**LRRK2 proximity partners in human HEK293T cells mapped with miniTurbo**

LRRK2 is a Parkinson's disease kinase that phosphorylates Rab GTPases and associates with membranes and the cytoskeleton. In this experiment, LRRK2 fused at its N-terminus to miniTurbo, a fast truncated biotin ligase, was transiently expressed in human HEK293T cells. The cells were serum-starved overnight and then given biotin for two hours. Streptavidin captures were compared with those from cells expressing miniTurbo alone.

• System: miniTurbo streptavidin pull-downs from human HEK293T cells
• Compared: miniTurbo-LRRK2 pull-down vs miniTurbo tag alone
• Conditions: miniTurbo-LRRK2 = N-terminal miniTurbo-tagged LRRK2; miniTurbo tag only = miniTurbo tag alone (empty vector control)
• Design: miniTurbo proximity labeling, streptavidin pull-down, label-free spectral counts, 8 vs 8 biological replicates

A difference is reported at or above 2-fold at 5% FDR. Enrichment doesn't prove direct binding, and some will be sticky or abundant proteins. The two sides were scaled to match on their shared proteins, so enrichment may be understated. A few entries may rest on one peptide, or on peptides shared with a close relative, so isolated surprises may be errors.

Of 3563 proteins compared, 25 were enriched.

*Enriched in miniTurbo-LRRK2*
symbol,accession,factor
LRRK2,Q5S007,60-fold
VPS50,Q96JG6,17-fold
PPFIA1,Q13136,15-fold
SQSTM1,Q13501,14-fold
KIF1B,O60333,12-fold
USP15,Q9Y4E8,11-fold
CCDC18,Q5T9S5,8.6-fold
TBC1D2B,Q9UPU7,7.8-fold
RNF10,Q8N5U6,7.2-fold
CCDC22,O60826,6.7-fold
PRMT3,O60678,6.3-fold
IPO8,O15397,5.7-fold
DDHD2,O94830,5-fold
PCM1,Q15154,4.9-fold
RABGAP1,Q9Y3P9,4.8-fold
SASS6,Q6UVJ0,4.8-fold
OFD1,O75665,4.6-fold
VCPIP1,Q96JH7,4.5-fold
MTMR1,Q13613,4.1-fold
PIBF1,Q8WXW3,4-fold
CAMSAP2,Q08AD1,3.3-fold
PTPN12,Q05209,3.1-fold
HOOK1,Q9UJC3,2.9-fold
UNK,Q9C0B0,2.7-fold
GAPVD1,Q14C86,2.3-fold

Centriolar satellite and centriole proteins are prominent, including PCM1, OFD1, SASS6, PIBF1 and CCDC18. Regulators of Rab GTPases and endosomal traffic are also enriched: RABGAP1, TBC1D2B and GAPVD1, alongside the EARP/GARP subunit VPS50.